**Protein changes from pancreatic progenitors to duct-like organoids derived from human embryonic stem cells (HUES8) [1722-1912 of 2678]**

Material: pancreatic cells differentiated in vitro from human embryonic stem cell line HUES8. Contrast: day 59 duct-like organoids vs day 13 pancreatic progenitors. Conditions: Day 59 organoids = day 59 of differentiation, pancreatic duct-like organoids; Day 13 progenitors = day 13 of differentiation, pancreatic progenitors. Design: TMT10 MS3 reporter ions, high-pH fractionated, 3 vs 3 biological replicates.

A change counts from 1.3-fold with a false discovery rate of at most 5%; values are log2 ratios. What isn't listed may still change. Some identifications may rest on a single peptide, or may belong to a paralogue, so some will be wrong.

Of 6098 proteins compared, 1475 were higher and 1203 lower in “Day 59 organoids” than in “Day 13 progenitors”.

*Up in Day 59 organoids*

| gene | protein | log2 ratio | replicates agreeing | q |
| --- | --- | --- | --- | --- |
| CS | Citrate synthase, mitochondrial | +0.6 | 3/3 | 0.0001 |
| CLDN3 | Claudin-3 | +0.6 | 3/3 | 0.002 |
| RPN1 | Dolichyl-diphosphooligosaccharide--protein glycosyltransferase subunit 1 | +0.6 | 3/3 | 0.0004 |
| KLC3 | Kinesin light chain 3 | +0.6 | 3/3 | 0.0002 |
| HINT2 | Adenosine 5'-monophosphoramidase HINT2 | +0.6 | 3/3 | 0.0001 |
| CIB1 | Calcium and integrin-binding protein 1 | +0.6 | 3/3 | 0.002 |
| AKAP7 |  | +0.6 | 3/3 | 0.006 |
| ACAA2 | 3-ketoacyl-CoA thiolase, mitochondrial | +0.6 | 3/3 | 0.0001 |
| HS1BP3 | HCLS1-binding protein 3 | +0.6 | 3/3 | 0.0006 |
| ACAD9 | Complex I assembly factor ACAD9, mitochondrial | +0.6 | 3/3 | 0.0002 |
| SSBP1 | Single-stranded DNA-binding protein, mitochondrial | +0.6 | 3/3 | 0.0001 |
| PNPLA4 | Patatin-like phospholipase domain-containing protein 4 | +0.6 | 3/3 | 0.003 |
| TMEM43 | Transmembrane protein 43 | +0.6 | 3/3 | 0.0002 |
| SPCS2 | Signal peptidase complex subunit 2 | +0.6 | 3/3 | 0.0007 |
| ACOT9 | Acyl-coenzyme A thioesterase 9, mitochondrial | +0.6 | 3/3 | 0.0002 |
| HSPA9 | Stress-70 protein, mitochondrial | +0.6 | 3/3 | 0.0001 |
| TJP3 | Tight junction protein ZO-3 | +0.6 | 3/3 | 0.002 |
| ATPAF2 | ATP synthase mitochondrial F1 complex assembly factor 2 | +0.6 | 3/3 | 0.0006 |
| HSPE1 | 10 kDa heat shock protein, mitochondrial | +0.6 | 3/3 | 0.0001 |
| GMPPB | Mannose-1-phosphate guanylyltransferase catalytic subunit beta | +0.6 | 3/3 | 0.0001 |
| DHRS1 | Dehydrogenase/reductase SDR family member 1 | +0.6 | 3/3 | 0.0005 |
| GSTO1 | Glutathione S-transferase omega-1 | +0.6 | 3/3 | 0.0001 |
| NUCB2 | Nucleobindin-2 | +0.6 | 3/3 | 0.0002 |
| UQCC1 | Ubiquinol-cytochrome c reductase complex assembly factor 1 | +0.6 | 3/3 | 0.0009 |
| EHD4 | EH domain-containing protein 4 | +0.6 | 3/3 | 0.0001 |
| PFKL | ATP-dependent 6-phosphofructokinase, liver type | +0.6 | 3/3 | 0.0001 |
| BCL2L13 | Bcl-2-like protein 13 | +0.6 | 3/3 | 0.003 |
| PSME1 | Proteasome activator complex subunit 1 | +0.6 | 3/3 | 0.0001 |
| YBX3 | Y-box-binding protein 3 | +0.6 | 3/3 | 0.002 |
| MYO18A |  | +0.6 | 3/3 | 0.0002 |
| FUK |  | +0.6 | 3/3 | 0.0008 |
| DLG1 | Disks large homolog 1 | +0.6 | 3/3 | 0.0001 |
| GORASP1 | Golgi reassembly-stacking protein 1 | +0.6 | 3/3 | 0.002 |
| PPP6R2 | Serine/threonine-protein phosphatase 6 regulatory subunit 2 | +0.6 | 3/3 | 0.002 |
| SACM1L | Phosphatidylinositol-3-phosphatase SAC1 | +0.6 | 3/3 | 0.0004 |
| ATP6AP2 | Renin receptor | +0.6 | 3/3 | 0.0005 |
| MPST | 3-mercaptopyruvate sulfurtransferase | +0.6 | 3/3 | 0.0001 |
| SLC7A1 | High affinity cationic amino acid transporter 1 | +0.6 | 3/3 | 0.001 |
| CTBS | Di-N-acetylchitobiase | +0.6 | 3/3 | 0.0006 |
| DSG2 | Desmoglein-2 | +0.6 | 3/3 | 0.0004 |
| GFM2 | Ribosome-releasing factor 2, mitochondrial | +0.6 | 3/3 | 0.0005 |
| UFL1 | E3 UFM1-protein ligase 1 | +0.6 | 3/3 | 0.0001 |
| TARS |  | +0.6 | 3/3 | 0.0001 |
| ATP5I |  | +0.6 | 3/3 | 0.002 |
| PDP1 | [Pyruvate dehydrogenase [acetyl-transferring]]-phosphatase 1, mitochondrial | +0.6 | 3/3 | 0.0003 |
| USO1 | General vesicular transport factor p115 | +0.6 | 3/3 | 0.0001 |
| LNP |  | +0.6 | 3/3 | 0.001 |
| WARS2 | Tryptophan--tRNA ligase, mitochondrial | +0.6 | 3/3 | 0.0006 |
| GSTP1 | Glutathione S-transferase P | +0.6 | 3/3 | 0.0001 |
| SCYL3 | Protein-associating with the carboxyl-terminal domain of ezrin | +0.6 | 3/3 | 0.002 |
| PPA2 | Inorganic pyrophosphatase 2, mitochondrial | +0.6 | 3/3 | 0.0001 |
| MRPL30 | Large ribosomal subunit protein uL30m | +0.6 | 3/3 | 0.001 |
| YIPF6 | Protein YIPF6 | +0.6 | 3/3 | 0.009 |
| ACAT2 | Acetyl-CoA acetyltransferase, cytosolic | +0.6 | 3/3 | 0.0001 |
| GTPBP6 | Putative GTP-binding protein 6 | +0.6 | 3/3 | 0.0005 |
| STIM1 | Stromal interaction molecule 1 | +0.6 | 3/3 | 0.0004 |
| L2HGDH | L-2-hydroxyglutarate dehydrogenase, mitochondrial | +0.6 | 3/3 | 0.0003 |
| CECR5 |  | +0.6 | 3/3 | 0.0001 |
| VPS13A | Intermembrane lipid transfer protein VPS13A | +0.6 | 3/3 | 0.0006 |
| LYRM7 | Complex III assembly factor LYRM7 | +0.6 | 3/3 | 0.0003 |
| ACOT8 | Acyl-coenzyme A thioesterase 8 | +0.6 | 3/3 | 0.0008 |
| MICU1 | Calcium uptake protein 1, mitochondrial | +0.6 | 3/3 | 0.0003 |
| TMEM9B | Transmembrane protein 9B | +0.6 | 3/3 | 0.03 |
| NFKB1 | Nuclear factor NF-kappa-B p105 subunit | +0.6 | 3/3 | 0.0002 |
| DECR2 | Peroxisomal 2,4-dienoyl-CoA reductase [(3E)-enoyl-CoA-producing] | +0.6 | 3/3 | 0.003 |
| TIMM9 | Mitochondrial import inner membrane translocase subunit Tim9 | +0.6 | 3/3 | 0.0003 |
| COG7 | Conserved oligomeric Golgi complex subunit 7 | +0.6 | 3/3 | 0.0003 |
| TIMM13 | Mitochondrial import inner membrane translocase subunit Tim13 | +0.6 | 3/3 | 0.0001 |
| MRPS18B | Small ribosomal subunit protein mS40 | +0.6 | 3/3 | 0.0005 |
| OGDH | 2-oxoglutarate dehydrogenase complex component E1 | +0.6 | 3/3 | 0.0002 |
| GPRC5C | G-protein coupled receptor family C group 5 member C | +0.6 | 3/3 | 0.001 |
| FAT1 | Protocadherin Fat 1 | +0.6 | 3/3 | 0.002 |
| PRAF2 | PRA1 family protein 2 | +0.6 | 3/3 | 0.0003 |
| NSF | Vesicle-fusing ATPase | +0.6 | 3/3 | 0.0001 |
| CCDC186 | Coiled-coil domain-containing protein 186 | +0.6 | 3/3 | 0.0003 |
| MYO1C | Unconventional myosin-Ic | +0.6 | 3/3 | 0.0002 |
| RPL22L1 | Ribosomal protein eL22-like | +0.6 | 3/3 | 0.008 |
| IDI1 | Isopentenyl-diphosphate Delta-isomerase 1 | +0.6 | 3/3 | 0.0001 |
| APRT | Adenine phosphoribosyltransferase | +0.6 | 3/3 | 0.0001 |
| ANO10 | Anoctamin-10 | +0.6 | 3/3 | 0.0008 |
| SLC36A1 | Proton-coupled amino acid transporter 1 | +0.6 | 3/3 | 0.009 |
| ADD3 | Gamma-adducin | +0.6 | 3/3 | 0.0001 |
| ZMPSTE24 | CAAX prenyl protease 1 homolog | +0.6 | 3/3 | 0.0003 |
| ZNF414 | Zinc finger protein 414 | +0.6 | 3/3 | 0.04 |
| RP2 | Protein XRP2 | +0.6 | 3/3 | 0.0005 |
| MRPL27 | Large ribosomal subunit protein bL27m | +0.6 | 3/3 | 0.0008 |
| MID1IP1 | Mid1-interacting protein 1 | +0.6 | 3/3 | 0.02 |
| PHKA1 | Phosphorylase b kinase regulatory subunit alpha, skeletal muscle isoform | +0.6 | 3/3 | 0.001 |
| NSUN4 | 5-cytosine rRNA methyltransferase NSUN4 | +0.6 | 3/3 | 0.001 |
| TIMM8A | Mitochondrial import inner membrane translocase subunit Tim8 A | +0.6 | 3/3 | 0.0003 |
| MYO1E | Unconventional myosin-Ie | +0.6 | 3/3 | 0.001 |
| VPS37B | Vacuolar protein sorting-associated protein 37B | +0.6 | 3/3 | 0.0003 |
| PITPNB | Phosphatidylinositol transfer protein beta isoform | +0.6 | 3/3 | 0.0001 |
| XPNPEP1 | Xaa-Pro aminopeptidase 1 | +0.6 | 3/3 | 0.0001 |
| COPG1 | Coatomer subunit gamma-1 | +0.6 | 3/3 | 0.0001 |

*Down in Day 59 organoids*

| symbol | description | log2 ratio | replicates agreeing | q |
| --- | --- | --- | --- | --- |
| NOP2 | 28S rRNA (cytosine(4447)-C(5))-methyltransferase | -0.5 | 3/3 | 0.0004 |
| CWF19L2 | CWF19-like protein 2 | -0.5 | 3/3 | 0.004 |
| RBM4 | RNA-binding protein 4 | -0.5 | 3/3 | 0.0003 |
| MORF4L1 | Mortality factor 4-like protein 1 | -0.5 | 3/3 | 0.0006 |
| NELFE | Negative elongation factor E | -0.5 | 3/3 | 0.002 |
| GTF3C3 | General transcription factor 3C polypeptide 3 | -0.5 | 3/3 | 0.0004 |
| RAVER2 | Ribonucleoprotein PTB-binding 2 | -0.5 | 3/3 | 0.005 |
| MAP4K4 | Mitogen-activated protein kinase kinase kinase kinase 4 | -0.5 | 3/3 | 0.0003 |
| KSR1 | Kinase suppressor of Ras 1 | -0.5 | 3/3 | 0.01 |
| KRAS | GTPase KRas | -0.5 | 3/3 | 0.0003 |
| NF1 | Neurofibromin | -0.5 | 3/3 | 0.002 |
| DDX5 | Probable ATP-dependent RNA helicase DDX5 | -0.5 | 3/3 | 0.0003 |
| SMARCA5 | SWI/SNF-related matrix-associated actin-dependent regulator of chromatin subfamily A member 5 | -0.5 | 3/3 | 0.0006 |
| KIDINS220 | Kinase D-interacting substrate of 220 kDa | -0.5 | 3/3 | 0.002 |
| IGSF3 | Immunoglobulin superfamily member 3 | -0.5 | 3/3 | 0.02 |
| MED4 | Mediator of RNA polymerase II transcription subunit 4 | -0.5 | 3/3 | 0.006 |
| NUDCD3 | NudC domain-containing protein 3 | -0.5 | 3/3 | 0.001 |
| YTHDF1 | YTH domain-containing family protein 1 | -0.5 | 3/3 | 0.0005 |
| UNC119 | Protein unc-119 homolog A | -0.5 | 3/3 | 0.004 |
| KCTD3 | BTB/POZ domain-containing protein KCTD3 | -0.5 | 3/3 | 0.02 |
| DPH6 | Diphthine--ammonia ligase | -0.5 | 3/3 | 0.008 |
| CACYBP | Calcyclin-binding protein | -0.5 | 3/3 | 0.0003 |
| NUP50 | Nuclear pore complex protein Nup50 | -0.5 | 3/3 | 0.0003 |
| NACC1 | Nucleus accumbens-associated protein 1 | -0.5 | 3/3 | 0.0009 |
| ACSL1 | Long-chain-fatty-acid--CoA ligase 1 | -0.5 | 3/3 | 0.002 |
| RBM15B | Putative RNA-binding protein 15B | -0.5 | 3/3 | 0.0007 |
| DIAPH1 | Protein diaphanous homolog 1 | -0.5 | 3/3 | 0.003 |
| FAM98B | Protein FAM98B | -0.5 | 3/3 | 0.0003 |
| PRUNE |  | -0.5 | 3/3 | 0.0006 |
| SIN3B | Paired amphipathic helix protein Sin3b | -0.5 | 3/3 | 0.001 |
| RNF220 | E3 ubiquitin-protein ligase RNF220 | -0.5 | 3/3 | 0.003 |
| BUB3 | Mitotic checkpoint protein BUB3 | -0.5 | 3/3 | 0.0003 |
| ZGPAT | Zinc finger CCCH-type with G patch domain-containing protein | -0.5 | 3/3 | 0.0006 |
| PRMT7 | Protein arginine N-methyltransferase 7 | -0.5 | 3/3 | 0.02 |
| HN1 |  | -0.5 | 3/3 | 0.0009 |
| SRR | Serine racemase | -0.5 | 3/3 | 0.0004 |
| MYH10 | Myosin-10 | -0.5 | 3/3 | 0.0003 |
| ARRB2 | Beta-arrestin-2 | -0.5 | 3/3 | 0.005 |
| HNRNPDL | Heterogeneous nuclear ribonucleoprotein D-like | -0.5 | 3/3 | 0.0003 |
| JMJD1C | Probable JmjC domain-containing histone demethylation protein 2C | -0.5 | 3/3 | 0.001 |
| IFT57 | Intraflagellar transport protein 57 homolog | -0.5 | 3/3 | 0.009 |
| AKT1 | RAC-alpha serine/threonine-protein kinase | -0.5 | 3/3 | 0.0005 |
| BRD8 | Bromodomain-containing protein 8 | -0.5 | 3/3 | 0.003 |
| GNG10 | Guanine nucleotide-binding protein G(I)/G(S)/G(O) subunit gamma-10 | -0.5 | 3/3 | 0.002 |
| CBX8 | Chromobox protein homolog 8 | -0.5 | 3/3 | 0.004 |
| KDELC2 |  | -0.5 | 3/3 | 0.0003 |
| RBM12B | RNA-binding protein 12B | -0.5 | 3/3 | 0.0007 |
| RPRD1B | Regulation of nuclear pre-mRNA domain-containing protein 1B | -0.5 | 3/3 | 0.0003 |
| SAFB | Scaffold attachment factor B1 | -0.5 | 3/3 | 0.0003 |
| DCP1B | mRNA-decapping enzyme 1B | -0.5 | 3/3 | 0.004 |
| FRG1 | Protein FRG1 | -0.5 | 3/3 | 0.007 |
| TERF2IP | Telomeric repeat-binding factor 2-interacting protein 1 | -0.5 | 3/3 | 0.001 |
| RTFDC1 |  | -0.5 | 3/3 | 0.0006 |
| FLOT1 | Flotillin-1 | -0.5 | 3/3 | 0.0003 |
| IFT74 | Intraflagellar transport protein 74 homolog | -0.5 | 3/3 | 0.001 |
| ZMAT2 | Zinc finger matrin-type protein 2 | -0.5 | 3/3 | 0.0004 |
| CHD4 | Chromodomain-helicase-DNA-binding protein 4 | -0.5 | 3/3 | 0.0003 |
| TBP | TATA-box-binding protein | -0.5 | 3/3 | 0.01 |
| HNRNPM | Heterogeneous nuclear ribonucleoprotein M | -0.5 | 3/3 | 0.0003 |
| MFAP1 | Microfibrillar-associated protein 1 | -0.5 | 3/3 | 0.0003 |
| LIMD1 | LIM domain-containing protein 1 | -0.5 | 3/3 | 0.002 |
| NFYC | Nuclear transcription factor Y subunit gamma | -0.5 | 3/3 | 0.001 |
| NKIRAS1 | NF-kappa-B inhibitor-interacting Ras-like protein 1 | -0.5 | 3/3 | 0.007 |
| C3orf58 |  | -0.5 | 3/3 | 0.004 |
| MED6 | Mediator of RNA polymerase II transcription subunit 6 | -0.5 | 3/3 | 0.0008 |
| RANBP9 | Ran-binding protein 9 | -0.5 | 3/3 | 0.0008 |
| GNL2 | Nucleolar GTP-binding protein 2 | -0.5 | 3/3 | 0.001 |
| GDI1 | Rab GDP dissociation inhibitor alpha | -0.5 | 3/3 | 0.0003 |
| EP300 | Histone acetyltransferase p300 | -0.5 | 3/3 | 0.0003 |
| TCAF1 | TRPM8 channel-associated factor 1 | -0.5 | 3/3 | 0.0003 |
| LBR | Delta(14)-sterol reductase LBR | -0.5 | 3/3 | 0.007 |
| EED | Polycomb protein EED | -0.5 | 3/3 | 0.003 |
| CGGBP1 | CGG triplet repeat-binding protein 1 | -0.5 | 3/3 | 0.0004 |
| KIF21A | Kinesin-like protein KIF21A | -0.5 | 3/3 | 0.0007 |
| SF3B4 | Splicing factor 3B subunit 4 | -0.5 | 3/3 | 0.001 |
| TMEM131 | Transmembrane protein 131 | -0.5 | 3/3 | 0.03 |
| KPNA1 | Importin subunit alpha-5 | -0.5 | 3/3 | 0.002 |
| DNAJC7 | DnaJ homolog subfamily C member 7 | -0.5 | 3/3 | 0.0003 |
| COL4A1 | Collagen alpha-1(IV) chain | -0.5 | 3/3 | 0.002 |
| GTF3C1 | General transcription factor 3C polypeptide 1 | -0.5 | 3/3 | 0.0003 |
| NXT1 | NTF2-related export protein 1 | -0.5 | 3/3 | 0.0006 |
| CBFB | Core-binding factor subunit beta | -0.5 | 3/3 | 0.0003 |
| WRN | Bifunctional 3'-5' exonuclease/ATP-dependent helicase WRN | -0.5 | 3/3 | 0.008 |
| NRF1 | Nuclear respiratory factor 1 | -0.5 | 3/3 | 0.002 |
| NCKIPSD | NCK-interacting protein with SH3 domain | -0.5 | 3/3 | 0.005 |
| CTNNBL1 | Beta-catenin-like protein 1 | -0.5 | 3/3 | 0.0003 |
| MGMT | Methylated-DNA--protein-cysteine methyltransferase | -0.5 | 3/3 | 0.002 |
| SETDB1 | Histone-lysine N-methyltransferase SETDB1 | -0.5 | 3/3 | 0.0005 |
| CHD8 | Chromodomain-helicase-DNA-binding protein 8 | -0.5 | 3/3 | 0.001 |
| CAPN6 | Calpain-6 | -0.5 | 3/3 | 0.01 |
| C7orf43 |  | -0.5 | 3/3 | 0.02 |
| UBL7 | Ubiquitin-like protein 7 | -0.5 | 3/3 | 0.001 |
| GTF2E2 | Transcription initiation factor IIE subunit beta | -0.5 | 3/3 | 0.0006 |
| DOPEY1 |  | -0.5 | 3/3 | 0.03 |
| UCKL1 | Uridine-cytidine kinase-like 1 | -0.5 | 3/3 | 0.006 |
| NFYB | Nuclear transcription factor Y subunit beta | -0.5 | 3/3 | 0.0005 |